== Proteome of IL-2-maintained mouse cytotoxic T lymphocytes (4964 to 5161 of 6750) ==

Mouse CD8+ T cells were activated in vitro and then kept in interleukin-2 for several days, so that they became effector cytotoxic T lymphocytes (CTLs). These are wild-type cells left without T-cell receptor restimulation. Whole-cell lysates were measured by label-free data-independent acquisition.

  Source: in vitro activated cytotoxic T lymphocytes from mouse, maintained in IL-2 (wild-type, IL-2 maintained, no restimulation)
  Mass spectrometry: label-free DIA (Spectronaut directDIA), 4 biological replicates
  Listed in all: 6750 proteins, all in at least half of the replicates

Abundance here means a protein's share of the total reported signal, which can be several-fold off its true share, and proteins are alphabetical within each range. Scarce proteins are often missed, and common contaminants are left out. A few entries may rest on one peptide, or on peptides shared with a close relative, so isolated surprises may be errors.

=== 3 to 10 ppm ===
  Abca2
  Abhd10
  Acox1
  Aifm2
  Alg1
  Alg3
  Angel2
  Armh3
  Carhsp1
  Ccnd2
  Ctla4
  Dctn5
  Dennd1c
  Ei24
  Ergic2
  Eri3
  Fadd
  Fbxo38
  Fbxo7
  Fdx2
  Gdpgp1
  Ggt7
  Gnaq
  Gnptg
  Haus7
  Hs1bp3
  Hsdl1
  Ibtk
  Ifrd1
  Ift27
  Ino80
  Iscu
  Lamtor5
  Lars2
  Mark3
  Mast3
  Mccc1
  Mif4gd
  Milr1
  Mlst8
  Mphosph8
  Mrgbp
  Mrps18a
  Mtnd4
  Neu1
  Nme7
  Otulinl
  Ppp2r2d
  Prkcb
  Ptpn12
  Rufy1
  Scamp4
  Senp1
  Setx
  Shq1
  Slc25a32
  Slc33a1
  Slc35e1
  Slc50a1
  Spats2
  Spryd7
  Stx6
  Tbc1d22a
  Terf1
  Tex2
  Tlk1
  Tmppe
  Tnfrsf1b
  Tnfrsf4
  Tpcn1
  Txlng
  Ube2e1
  Ube2f
  Ubn2
  Wwox
  Wwp2
  Zcchc9

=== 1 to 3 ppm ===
  Abi2
  Acbd5
  Acss1
  Adam19
  Adissp
  Ahdc1
  Ankrd46
  Arid4b
  Atf1
  Atrip
  Bbx
  Blm
  Bloc1s4
  Bnip3
  Brca1
  Brd9
  Btd
  Camk1d
  Cbx8
  Ccdc127
  Cep152
  Chmp6
  Cln5
  Cnot6l
  Cradd
  Crbn
  Ctu1
  Cyb5r4
  Dalrd3
  Daxx
  Dennd10
  Dhx34
  Dhx57
  Dis3l
  Dnttip1
  Fibp
  Fkbp11
  Foxo1
  Fpgs
  Fxn
  G6pc3
  Gabpb2
  Gcfc2
  Gfer
  Gimap6
  Gpatch11
  Gstcd
  Hcfc2
  Hdac8
  Hs2st1
  Hvcn1
  Irgq
  Isca1
  Khdc4
  Klrk1
  Lrrc32
  Mettl5
  Mettl6
  Mrps33
  Mtg1
  Ndfip2
  Nme4
  Otud5
  P0C913 – Overexpressed in colon carcinoma 1 protein homolog
  Pagr1a
  Papolg
  Pdrg1
  Pex6
  Pggt1b
  Phc2
  Phyh
  Pimreg
  Pip5k1a
  Pisd
  Plxna1
  Polr2j
  Polr3b
  Ppt2
  Q8VCE4 – Uncharacterized protein C9orf40 homolog
  Q922M7 – Ashwin
  Rab43
  Rchy1
  Rlim
  Rnf214
  Rpusd4
  Rrn3
  Senp7
  Shfl
  Ska3
  Skint2
  Slc28a2
  Slc35a2
  Slc39a14
  Smpd1
  Sord
  Spg7
  Sppl2a
  Syne1
  Tada1
  Tatdn1
  Tbc1d8b
  Tbp
  Tipin
  Tmem106b
  Tmem168
  Tmem230
  Tmem237
  Tmem263
  Trmt10a
  Trmt11
  Tstd3
  Ttc13
  Ttk
  Ttpal
  Tusc3
  Uvrag
  Vamp3
  Zc3h7a
  Zgpat
  Znf143
  Znf511